**BP2141 (Exported protein), Bordetella pertussis**

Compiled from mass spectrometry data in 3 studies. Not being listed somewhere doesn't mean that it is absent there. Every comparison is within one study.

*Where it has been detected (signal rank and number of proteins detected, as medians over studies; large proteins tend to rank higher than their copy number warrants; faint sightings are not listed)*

- cultured cells — no. 1200 of 1900 (2 studies, 980 to 1400)

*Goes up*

- Bordetella pertussis Tohama I cultured in Steiner-Scholte medium; hfq deletion vs wild type, both in iron-depleted medium: quantified only in hfq mutant iron-depleted (n=4)
- Bordetella pertussis Tohama I cultured in Steiner-Scholte medium; iron-depleted vs iron-replete medium, hfq mutant: quantified only in hfq mutant iron-depleted (n=4)

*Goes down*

- Bordetella pertussis Tohama I cells grown in Stainer-Scholte medium; 50 mM MgSO4 modulating conditions vs non-modulating conditions, in wild type: 4.9-fold (n=5)